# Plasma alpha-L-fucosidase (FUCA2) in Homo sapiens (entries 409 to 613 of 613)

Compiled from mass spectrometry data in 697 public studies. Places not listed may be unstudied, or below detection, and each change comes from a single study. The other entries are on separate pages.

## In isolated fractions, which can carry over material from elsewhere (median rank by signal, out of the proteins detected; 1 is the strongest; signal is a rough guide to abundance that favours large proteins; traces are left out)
KM12L4a cells, culture medium — #190 of 2700 (1 study)
Caco-2 cells, culture medium — #180 of 2200 (1 study)
H1703 cells, culture medium — #130 of 1100 (1 study)
LS1034 cells, culture medium — #320 of 5700 (1 study)
hTERT-RPE1 cells, culture medium — #110 of 540 (1 study)
Huh7 cells, culture medium — #180 of 1400 (1 study)
endometrial stromal cells, culture medium — #120 of 620 (1 study)
pancreatic cancer cell lines, culture medium — #260 of 2900 (2 studies, 190 to 340)
RKO cells, culture medium — #230 of 2200 (1 study)
mesenchymal stromal cells, extracellular vesicles — #230 of 2200 (1 study)
HS-5 cells, culture medium — #220 of 1900 (1 study)
A549 cells, late endosomes (Homo sapiens with Influenza A virus) — #450 of 7200 (1 study)
cerebrospinal fluid, depleted of abundant proteins — #210 of 1400 (2 studies, 170 to 260)
A549 cells, culture medium — #300 of 2900 (2 studies, 240 to 360)
H1975 cells, culture medium — #170 of 920 (2 studies, 10 to 330)
HEK293 cells, culture medium — #310 of 2500 (1 study)
nasal epithelial cells, mucus — #420 of 4000 (1 study)
SW480 cells, culture medium — #420 of 3700 (2 studies, 400 to 430)
glioblastoma cells, culture medium — #330 of 2400 (1 study)
MCF-7 cells, extracellular vesicles — #310 of 2000 (1 study)
blood plasma, depleted of abundant proteins — #320 of 1900 (4 studies, 300 to 580)
urine, extracellular vesicles — #340 of 2200 (4 studies, 120 to 350)
cancer-associated fibroblasts, culture medium — #490 of 4100 (1 study)
bronchial epithelial cells, mucus — #480 of 4000 (1 study)
Man-13 embryonic stem cells, culture medium — #370 of 2300 (1 study)
HEK293T cells, SEC61b-positive ER membrane vesicles — #330 of 1700 (1 study)
lung cancer cell lines, culture medium — #540 of 4100 (1 study)
myotubes, culture medium — #420 of 2500 (1 study)
pancreatic stellate cells, culture medium — #290 of 1100 (1 study)
pancreatic ductal adenocarcinoma cells, secretome — #500 of 3100 (1 study)
PANC-1 cells, culture medium — #410 of 2000 (2 studies, 140 to 670)
MDA-MB-231 cells, extracellular vesicles — #400 of 1900 (1 study)
colorectal cancer cell lines, culture medium — #600 of 4100 (1 study)
HEK293T cells, culture medium — #380 of 1600 (1 study)
breast fibroblasts, extracellular vesicles — #330 of 1100 (1 study)
amniotic fluid, extracellular vesicles — #570 of 3400 (3 studies, 510 to 590)
HEK293F cells, microsomes — #640 of 3500 (1 study)
JEG-3 cells, extracellular vesicles (Homo sapiens with Zika virus) — #460 of 1600 (1 study)
HNSCC cell lines, culture medium — #620 of 3000 (1 study)
iPSC-derived astrocytes, culture medium — #650 of 3100 (1 study)
HCT116 cells, culture medium — #580 of 2400 (1 study)
MDA-MB-468 cells, culture medium — #630 of 2400 (1 study)
HEK293T cells, extracellular vesicles — #620 of 2100 (2 studies, 610 to 620)
LoVo cells, culture medium — #620 of 2100 (1 study)
K562 cells, lysosomal insoluble fraction — #820 of 3600 (1 study)
A549 cells, early endosomes (Homo sapiens with Influenza A virus) — #1400 of 7400 (1 study)
HBEC34-KT cells, culture medium — #1400 of 5000 (1 study)
engineered vascular tissue, soluble extract — #1800 of 8100 (1 study)
HEK293 cells, mitochondria — #1900 of 7000 (2 studies, 1800 to 2000)

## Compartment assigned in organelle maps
lysosome (UniProt gives secreted) — U2OS cells, Flp-In 293 cells, HEK293 cells, SGBS adipocytes, iNeurons, A549 cells

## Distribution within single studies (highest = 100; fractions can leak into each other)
biliary tract cancer cell lines 100, large intestine cancer cell lines 53, central nervous system cancer cell lines 49, endometrium cancer cell lines 48, down to haematopoietic and lymphoid cancer cell lines 16
MCF7 cells 100, LCC2 cells 67, BT-549 cells 60, HCC70 cells 56, down to HCC1187 cells 36
HCC1419 cells 100, MCF7 cells 85, CAL-51 cells 71, T47D cells 62, down to BT-20 cells 36
RKO cells 100, HT-29 cells 57, induced pluripotent stem cells 36
MM6 cells 100, ML-2 cells 81, MM1 cells 79, Mono-Mac-6 cells 69, down to HL-60 cells 6
TALL-104 cells 100, CCRF-SB cells 63, COG-LL-356h cells 54, BE-13 cells 50, down to MOLT-17 cells 4
SU.86.86 cells 100, KYSE-270 cells 83, TT cells 50, COR-L24 cells 36
RPE1 cells 100, HCT116 cells 92, HEK293T cells 80, U2OS cells 42
PLC/PRF/5 cells 100, HepG2 cells 31, SNU-182 cells 31, Hep3B cells 30, down to HLE cells 4
MCF7 cells 100, A431 cells 69, SK-MEL-2 cells 53, NCI-H2030 cells 42, down to BLM cells 13
HPAC cells 100, Panc 10.05 cells 85, PANC-1 cells 51, SW1990 cells 45, down to AsPC-1 cells 27
NCI-H1975 cells culture medium 100, NCI-H1437 cells culture medium 32, NCI-H23 cells culture medium 3
fractions of HEK293T cells: REEP5-positive ER membrane vesicles 100, microsomes 25, whole 12
fractions of HEK293T cells: SEC61b-positive ER membrane vesicles 100, microsomes 20, whole 10

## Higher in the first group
human 22Rv1 prostate cancer cells vs human RWPE-1 benign prostate epithelial cells | 22Rv1 prostate cancer cells vs benign RWPE-1 cells, both in MEM | 2.8-fold (n=3)
primary B cells isolated from human peripheral blood and cultured | EBV infection (14 days) vs uninfected | 2.6-fold (n=3)
primary B cells isolated from human peripheral blood and cultured | EBV infection (28 days) vs uninfected | 5.4-fold (n=3)
engineered cardiac microtissues from human embryonic stem cell-derived cardiomyocytes and fibroblasts | hESC-macrophage engraftment vs no macrophages, day 3 | 1.6-fold (n=7)
engineered cardiac microtissues from human embryonic stem cell-derived cardiomyocytes and fibroblasts | hESC-macrophage engraftment vs no macrophages, day 14 | 1.8-fold (n=9)
extracellular vesicles isolated from the interstitium of human colon tissue | colon tumour vs non-tumour mucosa | 2.1-fold (n=10)
human neocortex-derived neuroepithelial stem cell cultures | 30 days of differentiation vs undifferentiated stem cells | 3.3-fold (n=3)
human neocortex-derived neuroepithelial stem cell cultures | 60 days of differentiation vs undifferentiated stem cells | 7.9-fold (n=3)
human neocortex-derived neuroepithelial stem cell cultures | 90 days of differentiation vs undifferentiated stem cells | 5.6-fold (n=3)
human neocortex-derived neuroepithelial stem cell cultures | 120 days of differentiation vs undifferentiated stem cells | 9-fold (n=2)
conditioned medium of patient-derived human glioblastoma cell lines MGG4, MGG6 and MGG8 | differentiated glioma cells vs glioma stem-like cells | 11-fold (n=3)
human GSC456 glioblastoma stem cells | YRDC knockdown vs control knockdown, both in high threonine medium | 1.5-fold (n=4)
serum-free conditioned medium of human HBEC3-KT bronchial epithelial cells | EGFR L858R with dominant-negative p53 C-terminal fragment vs GFP with wild-type p53 | 1.4-fold (n=3)
human HEK293 cells | ATP5F1B knockout vs wild type | 1.7-fold (n=3)
human HEK293T cells | cysteine-free medium vs complete medium (24 h) | 1.7-fold (n=4)
human HFF-1 foreskin fibroblasts | HCMV infection (48 h) vs mock, in wild-type cells | 1.7-fold (n=4)
human HT29 colorectal cancer cells | PHD2 and GSTP1 double knockout vs control | 1.7-fold (n=3)
human hTERT RPE-1 retinal pigment epithelial cells | ionizing radiation-induced senescence vs proliferating cells | 2.7-fold (n=4)
induced hepatocytes differentiated from human iPSCs in culture vs human induced pluripotent stem cells | induced hepatocytes vs iPSCs, both control | 2.3-fold (n=5)
H9 human embryonic stem cells differentiating into induced neurons by NGN2 induction | day 1 vs day 0 of neuronal differentiation | 1.5-fold (n=2)
H9 human embryonic stem cells differentiating into induced neurons by NGN2 induction | day 2 vs day 0 of neuronal differentiation | 1.9-fold (n=2)
H9 human embryonic stem cells differentiating into induced neurons by NGN2 induction | day 4 vs day 0 of neuronal differentiation | 2.6-fold (n=2)
H9 human embryonic stem cells differentiating into induced neurons by NGN2 induction | day 6 vs day 0 of neuronal differentiation | 2.8-fold (n=2); this study has 3 more such comparisons
human induced pluripotent stem cells differentiated into keratinocytes in culture | day 17 of differentiation vs day 0 | 2.7-fold (n=5)
human Ff-I01 iPSCs differentiated into hepatocyte-like cells in 2D culture | day 9 of differentiation vs day 0 iPSCs | 1.7-fold (n=3)
human Ff-I01 iPSCs differentiated into hepatocyte-like cells in 2D culture | day 11 of differentiation vs day 0 iPSCs | 2.8-fold (n=3)
human Ff-I01 iPSCs differentiated into hepatocyte-like cells in 2D culture | day 13 of differentiation vs day 0 iPSCs | 4.7-fold (n=3)
human Ff-I01 iPSCs differentiated into hepatocyte-like cells in 2D culture | day 17 of differentiation vs day 0 iPSCs | 12-fold (n=2)
human Ff-I01 iPSCs differentiated into hepatocyte-like cells in 2D culture | day 21 of differentiation vs day 0 iPSCs | 10-fold (n=3)
human jejunal enteroids derived from adult stem cells | apical-out suspension culture vs Matrigel culture, both in differentiation medium for 6 days | 1.7-fold (n=4)
human K562 cells with SNORD127 gene inactivated | PMA vs untreated, in SNORD127-inactivated cells | 1.6-fold (n=3)
human LNCaP prostate cancer cells vs human RWPE-1 benign prostate epithelial cells | LNCaP prostate cancer cells vs benign RWPE-1 cells, both in MEM | 4.4-fold (n=3)
human LNCaP cells grown in charcoal-stripped serum medium | 10 nM R1881 vs ethanol vehicle | 1.6-fold (n=3)
human MCF-7 breast cancer cells FACS-sorted from 3D spheroids | co-culture with neural progenitor cells vs spheroids alone | 1.8-fold (n=4)
human MCF7 breast cancer cells | STARD7 shRNA knockdown vs control shRNA | 1.6-fold (n=3)
human MDA-MB-231 breast cancer cells | palbociclib (7 days) vs DMSO, serum-free medium for the last 24 h | 1.3-fold (n=3)
human MOLM-14 acute myeloid leukemia cells | 100 nM crenolanib vs DMSO control | 1.3-fold (n=3)
human MOLM-14 acute myeloid leukemia cells | crenolanib plus HPI-1 combination vs DMSO control | 1.3-fold (n=3)
hSYN1::dTomato-positive cells FACS-sorted from telencephalic organoids grown from human H9 dual reporter stem cells | day 120 vs day 40 in hSYN1::dTomato+ neurons | 1.5-fold (n=3)
human PANC-1 pancreatic cancer cells | RMC-7977 (168 h) vs DMSO | 1.5-fold (n=3)
human PaTu-8988T pancreatic cancer cells | 5 uM brequinar (24 h) vs DMSO | 1.3-fold (n=3)
human PC3 prostate cancer cells vs human RWPE-1 benign prostate epithelial cells | PC3 prostate cancer cells vs benign RWPE-1 cells, both in MEM | 2.2-fold (n=3)
human ReNcell neural stem cells differentiated into neurons | day 8 vs day 0 of neuronal induction, 2D culture | 2.3-fold (n=2)
human ReNcell neural stem cells differentiated into neurons | day 18 vs day 0 of neuronal induction, 2D culture | 2.8-fold (n=2)
human ReNcell neural stem cells differentiated into neurons | day 3 vs day 0 of neuronal induction, 3D culture | 1.8-fold (n=2)
human ReNcell neural stem cells differentiated into neurons | day 8 vs day 0 of neuronal induction, 3D culture | 2-fold (n=2)
human ReNcell neural stem cells differentiated into neurons | day 18 vs day 0 of neuronal induction, 3D culture | 2.4-fold (n=2)
human SH-SY5Y neuroblastoma cells | differentiated vs undifferentiated, wild type | 1.6-fold (n=3)
human SH-SY5Y neuroblastoma cells | FT671 vs DMSO, undifferentiated | 2.8-fold (n=3)
human SH-SY5Y neuroblastoma cells | retinoic acid in 10% FBS for 6 days vs undifferentiated | 2.4-fold (n=3)
human SH-SY5Y neuroblastoma cells | retinoic acid then retinoic acid plus TPA in 10% FBS for 6 days vs undifferentiated | 2-fold (n=3)
human SH-SY5Y neuroblastoma cells | retinoic acid in 3% FBS for 6 days vs undifferentiated | 2.3-fold (n=3)
human SH-SY5Y neuroblastoma cells | retinoic acid then retinoic acid plus TPA in 3% FBS for 6 days vs undifferentiated | 2.4-fold (n=3)
human SH-SY5Y neuroblastoma cells | differentiation for 10 days vs undifferentiated, wild type | 1.7-fold (n=3)
skin tape strips from adults with moderate-to-severe atopic dermatitis, abrocitinib arm | abrocitinib 4 weeks vs before treatment, lesional skin | 2-fold (n=11)
PMA-differentiated human THP-1 macrophages vs human THP-1 cells | PMA-differentiated M0 macrophages vs undifferentiated THP-1 monocytes | 6.1-fold (n=3)
human naive pluripotent stem cells differentiated in 2D culture toward trophectoderm | 2% DMSO vs N2B27 medium without DMSO | 2.8-fold
urine of people in living kidney transplantation | recipients 4 weeks after transplantation vs donors before transplantation | 2.6-fold (n=23)
urine of people in living kidney transplantation | recipients 1 year after transplantation vs donors before transplantation | 3-fold (n=4)

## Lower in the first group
human A549 cells | PR8 virus with NS1 F103/M106 infection vs mock | 1.5-fold (n=6)
human A549-ACE2 cells | SARS-CoV-2 infection (24 h) vs uninfected | 1.3-fold (n=2)
extracellular vesicles isolated from human amniotic fluid | term vs second trimester gestation | 4.3-fold (n=6)
human ASC/TERT1 adipose-derived mesenchymal stem cells carrying an empty vector | osteogenic induction for 14 days vs growth medium (day 0), mock control cells | 1.5-fold (n=3)
human ASC/TERT1 adipose-derived mesenchymal stem cells carrying a control shRNA vector | osteogenic induction for 14 days vs growth medium (day 0), control shRNA cells | 1.5-fold (n=3)
primary human brain astrocytes cultured from healthy cortical tissue | HIV-1 and SARS-CoV-2 co-infection vs mock | 1.3-fold (n=3)
human bone marrow-derived mesenchymal stromal cells expanded in culture | adipogenic differentiation (14 days) vs undifferentiated | 2.9-fold (n=5)
human C3A hepatocellular carcinoma cells | 3D culture vs 2D culture | 2.1-fold (n=3)
cerebrospinal fluid from human patients | subarachnoid hemorrhage vs control | 1.7-fold (n=4)
colon tissue from colorectal cancer patients | colorectal cancer tumor vs adjacent normal tissue | 1.6-fold (n=45)
colorectal cancer patient-derived organoid cells expanded in culture | interferon gamma (600 ng/ml, 48 h) vs DMSO vehicle control | 1.5-fold (n=3)
human CRL-1620 brain cancer cells | Plasmax vs DMEM culture medium | quantified only in DMEM (n=3)
human CRL-1620 brain cancer cells | Plasmax vs EMEM culture medium | quantified only in EMEM (n=3)
conditioned medium of human H1299 leader subpopulation cells vs conditioned medium of human H1299 follower subpopulation cells | leader vs follower subpopulation | 3.7-fold (n=4)
embryoid bodies differentiated from human hi12 iPSCs vs human hi12 induced pluripotent stem cells | embryoid bodies vs iPSCs | 1.7-fold (n=3)
human HEK293T cells | chronic heat stress 39 °C for 1 day vs 37 °C, wild type | 1.6-fold (n=3)
extracellular vesicles from human HEK-293T cells | TSPAN2 overexpression vs CD63 overexpression | 1.5-fold (n=3)
lysosomes purified from human HEK293T cells | LYSET knockout vs wild type | 18-fold (n=3)
immature hepatocytes (day 16 of differentiation) derived from human embryonic stem cells | HNF4A DNA-binding domain deletion vs wild type, at day 16 | 3.8-fold (n=4)
human HFFF-TERT telomerase-immortalised foreskin fibroblasts | MVA infection (8 h) vs mock-infected | 1.9-fold (n=2)
human HFFF-TERT telomerase-immortalised foreskin fibroblasts | MVA infection (12 h) vs mock-infected | 2-fold (n=2)
human HFFF-TERT telomerase-immortalised foreskin fibroblasts | MVA infection (18 h) vs mock-infected | 2.1-fold (n=2)
human HFFF-TERT telomerase-immortalised foreskin fibroblasts | MVA infection with cytosine arabinoside (18 h) vs mock-infected | 1.6-fold (n=2)
secretome (conditioned medium) of human Huh-7 cells | 5 uM alpha-amanitin (24 h) vs DMSO control | 2.3-fold (n=2)
human Huh7.5 hepatoma cells transduced with lentivirus | dengue virus 2 infection vs mock, in empty-vector control cells | 2.1-fold (n=5)
human induced pluripotent stem cells differentiated into keratinocytes in culture | passage 0 vs day 17 of differentiation | 2.9-fold (n=5)
human KOLF2.1J iPSCs differentiated into neurons in culture | day 14 of neuronal differentiation vs undifferentiated iPSCs | 3.2-fold (n=5)
human Ff-I01 iPSCs differentiated into hepatocyte-like cells in 2D culture | day 4 of differentiation vs day 0 iPSCs | 1.4-fold (n=2)
human K029A melanoma cells | chronic BRAF-inhibitor resistant vs parental, both DMSO-treated | 1.4-fold (n=3)
exosomes from human K562 chronic myeloid leukemia cells | imatinib-resistant K562IR vs imatinib-sensitive K562 | quantified only in sensitive (n=5)
lysosomes isolated by Lyso-IP from human K562 CRISPRi cells (total lysosomal extract) | ATP6V1E1 knockdown vs non-targeting control | 3.8-fold (n=3)
culture medium of human kidney PDGFRβ+ mesenchymal cells | TGF-β1 (72 h) vs untreated | 1.3-fold (n=3)
formalin-fixed paraffin-embedded liver tissue from patients with hepatocellular carcinoma | lymphocyte-rich hepatocellular carcinoma vs adjacent normal tissue | 1.7-fold (n=13)
human MCF-7 breast cancer cells | FGF2 (24 h) vs control | 1.7-fold (n=3)
mitochondria isolated from human MCF-7 cells | ruxolitinib vs untreated, both in hypoxia (1% O2) | 2-fold
serum-free culture medium of human MDA-MB-231 breast cancer cells | palbociclib (7 days) vs DMSO | 1.8-fold (n=3)
primary human myotubes differentiated in culture from skeletal muscle myoblasts in serum-free medium | IGF1 supplementation vs none, day 3 of differentiation | 2-fold (n=4)
primary human myotubes differentiated in culture from skeletal muscle myoblasts in serum-free medium | IGF1 supplementation vs none, day 5 of differentiation | 1.8-fold (n=4)
primary human myotubes differentiated in culture from skeletal muscle myoblasts in serum-free medium | IGF1 supplementation vs none, day 7 of differentiation | 1.9-fold (n=4)
primary human myotubes differentiated in culture from skeletal muscle myoblasts in serum-free medium | IGF1 supplementation vs none, day 8 of differentiation | 2.1-fold (n=4)
primary human myotubes differentiated in culture from skeletal muscle myoblasts in serum-free medium | IGF1 supplementation vs none, day 9 of differentiation | 1.7-fold (n=4)
human NCI-H1944 lung adenocarcinoma cells | IFN-γ (48 h) vs no IFN-γ, both with negative control siRNA | 1.4-fold (n=3)
human PC3 cells | compound T (48 h) vs DMSO | 2.8-fold (n=3)
human induced pluripotent stem cell-derived retinal pigment epithelium monolayers | 48 h after enzymatic dissociation vs undissociated monolayer | 1.5-fold (n=3)
human RPE1 cells arrested in G1 with palbociclib | enlarged cells vs contact-inhibited cells, both in palbociclib for 6 days | 1.7-fold (n=3)
human SUM159 breast cancer cells | MZ1-resistant vs parental | 2.3-fold (n=4)
PMA-differentiated human THP-1 macrophages | MVA infection (12 h) vs mock-infected (12 h) | 1.5-fold (n=2)
PMA-differentiated human THP-1 macrophages | MVA infection with cytosine arabinoside (12 h) vs mock-infected (12 h) | 1.6-fold (n=2)
human U251 glioblastoma cells | 10 µM L41 (72 h) vs untreated | 1.6-fold (n=3)
human U251 glioblastoma cells | 10 µM ALGERNON (72 h) vs untreated | 2-fold (n=3)
human U251 glioblastoma cells under continuous temozolomide treatment | temozolomide for 6 days vs untreated | 2.2-fold (n=5)
human U251 glioblastoma cells under continuous temozolomide treatment | temozolomide for 10 days vs untreated | 1.6-fold (n=5)
human U-2 OS osteosarcoma cells | CPSF6 knockdown vs non-silencing control, both at 37 °C | 2.7-fold (n=4)
human U-2 OS osteosarcoma cells | CPSF6 knockdown vs non-silencing control, both at 39 °C | 4.1-fold (n=4)
human U-2 OS osteosarcoma cells | 32 °C vs 37 °C in non-silencing control cells | 2-fold (n=4)

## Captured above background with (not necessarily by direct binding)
anti-HA pull-downs from human A549 cells constitutively expressing HA-tagged proteins | HA-calnexin pull-down vs HA tag alone, mock-infected | quantified only in CNX mock (n=4)
anti-FLAG pull-downs from human cells expressing FLAG-tagged constructs | RP11-433J24.5 microprotein pull-down vs FLAG control | quantified only in RP11-433J24.5 bait (n=3)
probe-labelling pull-downs from human HEK293 MSR cells | 10 uM Rabazi probe vs 10 uM rabeprazole without azide | 2.1-fold (n=3)
anti-ALFA pull-downs from human HEK293T CNX knockout cells | ALFA-calnexin pull-down vs empty vector pull-down | quantified only in ALFA-CNX (n=3)
lysosome immunoprecipitations from human 293T cells expressing tagged TMEM192 | TMEM192-3xHA vs TMEM192-2xFLAG IP, in parental cells | 490-fold (n=4)
culture medium of human 293T cells | biotinylated glycoproteins vs non-biotinylated background, TECPR2 mutant cells | 370-fold (n=4)
streptavidin pull-downs of biotinylated proteins from human HEK293T cells transiently expressing APEX2 fusion proteins | GPER1-APEX2 proximity labelling vs APEX2-NES control | 4.8-fold (n=3)
streptavidin pull-downs of biotinylated proteins from human HEK293T cells transiently expressing APEX2 fusion proteins | GPER1-APEX2 with estradiol vs APEX2-NES control | 5-fold (n=3)
anti-myc pull-downs from human HEK293T cells | EMC1-myc (Bpa variants) pull-down vs empty vector control | 21-fold (n=4)
human HEK293T cells expressing EMC3-mScarlet epitope-tag constructs | ER-tag anti-HA IP vs control-tag IP | quantified only in ER IP (n=3)
primary high-grade serous ovarian cancer cells derived from patient ascites and cultured ex vivo | 3D spheres enriched for cancer stem cells vs adherent 2D culture | 3.1-fold (n=10)

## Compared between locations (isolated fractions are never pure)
Homo sapiens A549 cells | late vs early endosomes, infected without amphotericin B | 4.4-fold higher (n=3)
Homo sapiens | blood outgrowth endothelial cells vs umbilical vein endothelial cells, both untreated | 2.2-fold higher (n=3)
conditioned medium of human DiFi colorectal cancer cells | exomeres vs extracellular vesicle pellet, 2D culture | 2.7-fold higher (n=3)
conditioned medium of human DiFi colorectal cancer cells | supermeres vs extracellular vesicle pellet, 2D culture | 3.8-fold higher (n=3)
Homo sapiens | HCT116 vs HCT15 cells, both with BSA vehicle | 1.6-fold lower (n=6)
Homo sapiens HEK293F cells | nuclear fraction vs cytoplasmic fraction | quantified only in cytoplasm input (n=4)
human HEK293T cells expressing cleavable epitope-tagged REEP5 | microsomes vs cell lysate | 2-fold higher (n=3)
human HEK293T cells expressing cleavable epitope-tagged SEC61b | microsomes vs cell lysate | 1.8-fold higher (n=3)
Homo sapiens | HepG2 cells vs PH5CH hepatocytes | 4.8-fold higher (n=3)
Homo sapiens | HT-29 cells vs iPSCs | 1.6-fold higher (n=3)
Homo sapiens | KURAMOCHI vs OVSAHO cells | 3.7-fold higher (n=6)
Homo sapiens | KURAMOCHI vs NIHOVCAR3 cells | 2.2-fold higher (n=6)
Homo sapiens | islets vs exocrine tissue, non-pregnant | 1.5-fold higher (n=6)
Homo sapiens | RKO cells vs iPSCs | 2.8-fold higher (n=3)
Homo sapiens | fibroblast-like synoviocytes vs mesenchymal stromal cells | 2.4-fold higher (n=5)